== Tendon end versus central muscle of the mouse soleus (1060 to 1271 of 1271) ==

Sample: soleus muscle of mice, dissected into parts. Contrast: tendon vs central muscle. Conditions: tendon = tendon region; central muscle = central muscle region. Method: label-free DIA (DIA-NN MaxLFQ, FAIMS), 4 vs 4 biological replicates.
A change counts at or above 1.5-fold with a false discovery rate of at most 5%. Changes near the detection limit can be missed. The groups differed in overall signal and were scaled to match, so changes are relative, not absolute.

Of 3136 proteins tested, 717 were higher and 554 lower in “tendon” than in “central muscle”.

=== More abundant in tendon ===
Transgelin (Tagln): 2.6x; CD2-associated protein (Cd2ap): 2.6x; Lamina-associated polypeptide 2, isoforms beta/delta/epsilon/gamma (Tmpo): 2.6x; AP-3 complex subunit mu-1 (Ap3m1): 2.6x; Ran GTPase-activating protein 1 (Rangap1): 2.6x; Synaptophysin-like protein 1 (Sypl1): 2.6x; Spectrin alpha chain, non-erythrocytic 1 (Sptan1): 2.6x; GTP-binding protein Rheb (Rheb): 2.6x; AP-2 complex subunit mu (Ap2m1): 2.6x; 182 kDa tankyrase-1-binding protein (Tnks1bp1): 2.6x; CAAX prenyl protease 1 homolog (Zmpste24): 2.6x; Dehydrogenase/reductase SDR family member 6 (Bdh2): 2.6x; Cullin-associated NEDD8-dissociated protein 1 (Cand1): 2.6x; Myosin-9 (Myh9): 2.5x; Apoptosis inhibitor 5 (Api5): 2.5x; Cytochrome c oxidase subunit 2 (Mtco2): 2.5x; Beta-2-glycoprotein 1 (Apoh): 2.5x; Annexin A7 (Anxa7): 2.5x; Prolyl 4-hydroxylase subunit alpha-2 (P4ha2): 2.5x; Superkiller complex protein 8 (Skic8): 2.5x; AP-3 complex subunit delta-1 (Ap3d1): 2.5x; Actin-related protein 3 (Actr3): 2.5x; Oxysterol-binding protein-related protein 9 (Osbpl9): 2.5x; Eukaryotic initiation factor 4A-III (Eif4a3): 2.5x; Tyrosine-protein kinase Lyn (Lyn): 2.5x.
Sideroflexin-3 (Sfxn3): 2.5x; Alpha-2-macroglobulin receptor-associated protein (Lrpap1): 2.5x; Beta-2-microglobulin (B2m): 2.5x; Albumin (Alb): 2.5x; Sorcin (Sri): 2.5x; Filamin A-interacting protein 1-like (Filip1l): 2.5x; Testis-expressed protein 2 (Tex2): 2.4x; Transmembrane emp24 domain-containing protein 10 (Tmed10): 2.4x; Endoplasmic reticulum resident protein 44 (Erp44): 2.4x; Disks large homolog 1 (Dlg1): 2.4x; Alpha-1-antitrypsin 1-4 (Serpina1d): 2.4x; Tubulin beta-5 chain (Tubb5): 2.4x; Structural maintenance of chromosomes protein 3 (Smc3): 2.4x; Plasma kallikrein (Klkb1): 2.4x; DnaJ homolog subfamily A member 1 (Dnaja1): 2.4x; Solute carrier family 12 member 4 (Slc12a4): 2.4x; Calnexin (Canx): 2.4x; Aldehyde dehydrogenase family 3 member A2 (Aldh3a2): 2.4x; Cytoglobin (Cygb): 2.4x; Endoplasmic reticulum chaperone BiP (Hspa5): 2.4x; Plasma membrane calcium-transporting ATPase 1 (Atp2b1): 2.4x; Trafficking protein particle complex subunit 12 (Trappc12): 2.4x; Protein LYRIC (Mtdh): 2.4x; Prenylcysteine oxidase 1 (Pcyox1): 2.4x; Eukaryotic initiation factor 4A-II (Eif4a2): 2.4x.
CD151 antigen (Cd151): 2.4x; Mitochondrial-processing peptidase subunit beta (Pmpcb): 2.3x; Brain acid soluble protein 1 (Basp1): 2.3x; Phosphatidylinositol-glycan-specific phospholipase D (Gpld1): 2.3x; Adipocyte plasma membrane-associated protein (Apmap): 2.3x; Methylcrotonoyl-CoA carboxylase subunit alpha, mitochondrial (Mccc1): 2.3x; Caveolin-2 (Cav2): 2.3x; PC4 and SFRS1-interacting protein (Psip1): 2.3x; Vitamin D-binding protein (Gc): 2.3x; COMM domain-containing protein 2 (Commd2): 2.3x; Glutathione S-transferase theta-1 (Gstt1): 2.3x; Isocitrate dehydrogenase [NADP] cytoplasmic (Idh1): 2.3x; Glucosamine-6-phosphate deaminase 1 (Gnpda1): 2.3x; Trafficking protein particle complex subunit 4 (Trappc4): 2.3x; Epidermal growth factor receptor substrate 15 (Eps15): 2.3x; Carbonic anhydrase 2 (Ca2): 2.3x; Histone H2A.Z (H2az1/H2az2): 2.3x; COP9 signalosome complex subunit 1 (Gps1): 2.3x; Small ribosomal subunit protein mS27 (Mrps27): 2.2x; SEC23-interacting protein (Sec23ip): 2.2x; Polyadenylate-binding protein 1 (Pabpc1): 2.2x; Myeloid cell nuclear differentiation antigen-like protein (Mndal): 2.2x; U2 small nuclear ribonucleoprotein B'' (Snrpb2): 2.2x; Cell cycle and apoptosis regulator protein 2 (Ccar2): 2.2x; Thioredoxin domain-containing protein 12 (Txndc12): 2.2x.
DnaJ homolog subfamily C member 3 (Dnajc3): 2.2x; Protein ERGIC-53 (Lman1): 2.2x; Heterogeneous nuclear ribonucleoprotein F (Hnrnpf): 2.2x; Sorting nexin-5 (Snx5): 2.2x; High mobility group nucleosome-binding domain-containing protein 5 (Hmgn5): 2.2x; Mitochondrial 10-formyltetrahydrofolate dehydrogenase (Aldh1l2): 2.2x; Alpha-1-antitrypsin 1-1 (Serpina1a/Serpina1c): 2.2x; Staphylococcal nuclease domain-containing protein 1 (Snd1): 2.2x; Tripeptidyl-peptidase 1 (Tpp1): 2.1x; Structural maintenance of chromosomes protein 1A (Smc1a): 2.1x; Clathrin light chain A (Clta): 2.1x; Glutathione peroxidase 3 (Gpx3): 2.1x; Serpin H1 (Serpinh1): 2.1x; Myosin light chain kinase, smooth muscle (Mylk): 2.1x; High mobility group protein B2 (Hmgb2): 2.1x; Platelet endothelial cell adhesion molecule (Pecam1): 2.1x; Septin-7 (Septin7): 2.1x; Unconventional myosin-Ib (Myo1b): 2.1x; Profilin-1 (Pfn1): 2.1x; Eukaryotic translation initiation factor 3 subunit L (Eif3l): 2.1x; Fatty acid-binding protein, adipocyte (Fabp4): 2.1x; Mitogen-activated protein kinase 3 (Mapk3): 2.1x; SWI/SNF-related matrix-associated actin-dependent regulator of chromatin subfamily A member 5 (Smarca5): 2.1x; Ras-related protein Rab-11B (Rab11b): 2.1x; Receptor expression-enhancing protein 5 (Reep5): 2.1x.
Cytoplasmic aconitate hydratase (Aco1): 2x; Centromere protein V (Cenpv): 2x; Pleckstrin homology-like domain family B member 1 (Phldb1): 2x; Nidogen-2 (Nid2): 2x; Chloride intracellular channel protein 4 (Clic4): 2x; Transaldolase (Taldo1): 2x; Host cell factor 1 (Hcfc1): 2x; Laminin subunit alpha-4 (Lama4): 2x; Inter-alpha-trypsin inhibitor heavy chain H3 (Itih3): 2x; Splicing factor 45 (Rbm17): 2x; Regulator of microtubule dynamics protein 3 (Rmdn3): 2x; Translocation protein SEC63 homolog (Sec63): 2x; Fumarylacetoacetase (Fah): 2x; Bone marrow stromal antigen 2 (Bst2): 2x; Heterogeneous nuclear ribonucleoprotein A/B (Hnrnpab): 2x; Microtubule-actin cross-linking factor 1, isoforms 1/2/3/4 (Macf1): 2x; Lamin-B2 (Lmnb2): 1.9x; Heterogeneous nuclear ribonucleoprotein H2 (Hnrnph2): 1.9x; Protein NDRG1 (Ndrg1): 1.9x; Heat shock 70 kDa protein 12B (Hspa12b): 1.9x; Inhibitor of carbonic anhydrase (Inhca): 1.9x; T-complex protein 1 subunit zeta (Cct6a): 1.9x; Dynamin-2 (Dnm2): 1.9x; UDP-glucose:glycoprotein glucosyltransferase 1 (Uggt1): 1.9x; Talin-1 (Tln1): 1.8x.
DnaJ homolog subfamily B member 11 (Dnajb11): 1.8x; Protein disulfide-isomerase (P4hb): 1.8x; E3 ubiquitin-protein ligase NEDD4 (Nedd4): 1.8x; Surfeit locus protein 4 (Surf4): 1.8x; Septin-11 (Septin11): 1.8x; Myeloid-derived growth factor (Mydgf): 1.8x.

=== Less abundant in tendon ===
Eukaryotic translation initiation factor 2 subunit 2 (Eif2s2): 2.2x; Dual specificity phosphatase 29 (Dusp29): 2.2x; Voltage-dependent L-type calcium channel subunit alpha-1S (Cacna1s): 2.2x; 26S proteasome non-ATPase regulatory subunit 14 (Psmd14): 2.2x; Large ribosomal subunit protein mL45 (Mrpl45): 2.2x; ATP synthase F(1) complex subunit delta, mitochondrial (Atp5f1d): 2.2x; von Willebrand factor A domain-containing protein 8 (Vwa8): 2.2x; RNA 3'-terminal phosphate cyclase (RtcA): 2.1x; Y-box-binding protein 1 (Ybx1): 2.1x; Prefoldin subunit 5 (Pfdn5): 2.1x; Phosphorylase b kinase regulatory subunit alpha, skeletal muscle isoform (Phka1): 2.1x; Cytochrome c oxidase subunit 7A2, mitochondrial (Cox7a2): 2.1x; Importin subunit alpha-4 (Kpna3): 2.1x; WD repeat-containing protein 1 (Wdr1): 2.1x; Ubiquitin-fold modifier 1 (Ufm1): 2.1x; Hydroxyacyl-coenzyme A dehydrogenase, mitochondrial (Hadh): 2.1x; NADH dehydrogenase [ubiquinone] 1 beta subcomplex subunit 4 (Ndufb4): 2.1x; Porphobilinogen deaminase (Hmbs): 2.1x; Malate dehydrogenase, mitochondrial (Mdh2): 2.1x; Hydroxysteroid dehydrogenase-like protein 2 (Hsdl2): 2.1x; 6-phosphogluconolactonase (Pgls): 2.1x; Malonyl-CoA-acyl carrier protein transacylase, mitochondrial (Mcat): 2.1x; Bifunctional phosphoribosylaminoimidazole carboxylase/phosphoribosylaminoimidazole succinocarboxamide synthetase (Paics): 2.1x; Propionyl-CoA carboxylase alpha chain, mitochondrial (Pcca): 2.1x.
Glutathione S-transferase P 1 (Gstp1): 2.1x; Elongation factor Ts, mitochondrial (Tsfm): 2.1x; Glycylpeptide N-tetradecanoyltransferase 1 (Nmt1): 2.1x; Peptidyl-prolyl cis-trans isomerase D (Ppid): 2x; Nesprin-3 (Syne3): 2x; Vesicle-associated membrane protein-associated protein A (Vapa): 2x; Malonate--CoA ligase ACSF3, mitochondrial (Acsf3): 2x; Aspartate aminotransferase, mitochondrial (Got2): 2x; Small ribosomal subunit protein uS10m (Mrps10): 2x; Vesicle-associated membrane protein-associated protein B (Vapb): 2x; Lactoylglutathione lyase (Glo1): 2x; Small ribosomal subunit protein eS12 (Rps12): 2x; Kinesin-1 heavy chain (Kif5b): 2x; Dihydropteridine reductase (Qdpr): 2x; Echinoderm microtubule-associated protein-like 1 (Eml1): 2x; cAMP-dependent protein kinase catalytic subunit alpha (Prkaca): 2x; Glyceraldehyde-3-phosphate dehydrogenase (Gapdh): 2x; Translin-associated protein X (Tsnax): 2x; Supervillin (Svil): 2x; Stress-induced-phosphoprotein 1 (Stip1): 2x; Eukaryotic translation initiation factor 2A (Eif2a): 2x; Ubiquitin-like protein NEDD8 (Nedd8): 2x; Mitochondrial proton/calcium exchanger protein (Letm1): 2x; FUN14 domain-containing protein 2 (Fundc2): 2x.
Eukaryotic translation initiation factor 4 gamma 2 (Eif4g2): 2x; NADH dehydrogenase [ubiquinone] 1 alpha subcomplex assembly factor 4 (Ndufaf4): 2x; Large ribosomal subunit protein uL3m (Mrpl3): 2x; Peroxisomal biogenesis factor 19 (Pex19): 2x; Perilipin-3 (Plin3): 2x; Trifunctional enzyme subunit alpha, mitochondrial (Hadha): 2x; Large ribosomal subunit protein eL31 (Rpl31): 2x; Kelch-like protein 41 (Klhl41): 2x; Elongation factor 1-alpha 2 (Eef1a2): 1.9x; Large proline-rich protein BAG6 (Bag6): 1.9x; ATP synthase F(1) complex catalytic subunit beta, mitochondrial (Atp5f1b): 1.9x; Glutathione S-transferase kappa 1 (Gstk1): 1.9x; Elongation factor Tu, mitochondrial (Tufm): 1.9x; 60 kDa heat shock protein, mitochondrial (Hspd1): 1.9x; Glyoxalase domain-containing protein 4 (Glod4): 1.9x; Succinate-semialdehyde dehydrogenase, mitochondrial (Aldh5a1): 1.9x; Outer mitochondrial transmembrane helix translocase (Atad1): 1.9x; Citramalyl-CoA lyase, mitochondrial (Clybl): 1.9x; Dysferlin (Dysf): 1.9x; Thioredoxin domain-containing protein 17 (Txndc17): 1.9x; Heat shock 70 kDa protein 1B (Hspa1b/Hspa1a): 1.8x; Dihydrolipoyl dehydrogenase, mitochondrial (Dld): 1.8x; Hydroxymethylglutaryl-CoA lyase, mitochondrial (Hmgcl): 1.8x; Tyrosine--tRNA ligase, cytoplasmic (Yars1): 1.8x.
Myotrophin (Mtpn): 1.8x; Dynamin-like GTPase OPA1, mitochondrial (Opa1): 1.8x; Eukaryotic translation initiation factor 3 subunit J-A (Eif3j1/Eif3j2): 1.8x; Transmembrane anterior posterior transformation protein 1 (Tapt1): 1.8x; Large ribosomal subunit protein eL21 (Rpl21): 1.8x; Carbonic anhydrase 3 (Ca3): 1.8x; C-Jun-amino-terminal kinase-interacting protein 4 (Spag9): 1.8x; Electron transfer flavoprotein subunit beta (Etfb): 1.8x; 26S proteasome regulatory subunit 6A (Psmc3): 1.7x.